RPN3, 26S proteasome regulatory subunit RPN3 in Saccharomyces cerevisiae

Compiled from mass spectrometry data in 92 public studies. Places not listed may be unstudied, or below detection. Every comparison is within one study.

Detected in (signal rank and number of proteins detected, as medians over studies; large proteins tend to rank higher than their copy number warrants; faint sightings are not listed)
meiotic cells | rank 400 of 2600 (1 study)
cultured cells | rank 610 of 3000 (83 studies, middle half 510 to 780)
colonies | rank 870 of 2500 (1 study)

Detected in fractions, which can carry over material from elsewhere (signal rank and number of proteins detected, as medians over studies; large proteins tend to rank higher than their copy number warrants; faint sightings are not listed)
cultured cells, crude membranes | rank 560 of 3500 (1 study)
cultured cells, insoluble fraction | rank 590 of 3000 (2 studies, 550 to 630)
cultured cells, soluble fraction | rank 520 of 2200 (2 studies, 290 to 750)
cultured cells, ribosomes | rank 480 of 1900 (1 study)
cultured cells, cytosol | rank 640 of 2600 (1 study)
cultured cells, chromatin | rank 930 of 4300 (2 studies, 530 to 1300)
cultured cells, carbonate-washed membranes | rank 780 of 2900 (1 study)

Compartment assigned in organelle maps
proteasome | yeast cells

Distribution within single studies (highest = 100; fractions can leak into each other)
fractions of cultured cells: whole 100, crude membranes 59, carbonate-washed membranes 46, ER membranes, Rtn1 immunoisolation 44
fractions of cultured cells: cytosol 100, 1,000 g pellet 60, 3,000 g pellet 48, 6,000 g pellet 38, down to 78,000 g pellet 23

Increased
Saccharomyces cerevisiae bioethanol strain Ethanol Red grown in anaerobic glucose-limited chemostats | 12 °C vs 30 °C | 5.8x (n=3)
mitochondria isolated from Saccharomyces cerevisiae YPH499 cells | 37 °C vs 23 °C in wild type | 1.6x (n=4)

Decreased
wild-type Saccharomyces cerevisiae cells grown in SCD medium | rpn4 deletion vs wild type, both untreated | 1.7x (n=4)
Saccharomyces cerevisiae cells in culture, treated with bortezomib | heat stress 37 °C for 30 min vs 25 °C, both with bortezomib | 1.7x (n=3)
sucrose gradient fractions of formaldehyde-crosslinked cytoplasmic extracts from Saccharomyces cerevisiae BY4741 cells | 0.45 mM H2O2 (15 min) vs untreated, monosome fraction | 2.4x (n=4)
sucrose gradient fractions of formaldehyde-crosslinked cytoplasmic extracts from Saccharomyces cerevisiae BY4741 cells | 10 mM 3-AT (15 min) vs untreated, monosome fraction | 2x (n=4)

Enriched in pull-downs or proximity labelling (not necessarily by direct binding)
FTP affinity purifications from Saccharomyces cerevisiae cells | wild-type uS5-FTP pull-down vs FTP alone | quantified only in uS5 wild type (n=4)
GFP-trap pull-downs from Saccharomyces cerevisiae W303 cells | Mcm4-GFP pull-down vs untagged control, both untreated | 4.1x (n=4)
GFP-trap pull-downs from Saccharomyces cerevisiae W303 cells | Mcm4-GFP pull-down vs untagged control, both with MMS | 2.6x (n=3)
GFP-Trap pull-downs from baker's yeast cells | Pwp2-GFP pull-down vs GFP alone, both with b2-DHFR clogger induced | quantified only in Pwp2 clogger (n=4)

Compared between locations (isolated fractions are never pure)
high-speed sedimentation fractions of cross-linked lysate of Saccharomyces cerevisiae cells expressing Myc-tagged Tpk3 | pellet vs supernatant fraction, unstressed | 8x lower (n=3)
Saccharomyces cerevisiae cells expressing Elo3 bait grown in SCD complete medium | Elo3-isolated ER membranes vs whole cell lysate | 1.5x lower (n=3)
Saccharomyces cerevisiae cells expressing Rtn1 bait grown in SCD complete medium | Rtn1-isolated ER membranes vs whole cell lysate | 1.8x lower (n=3)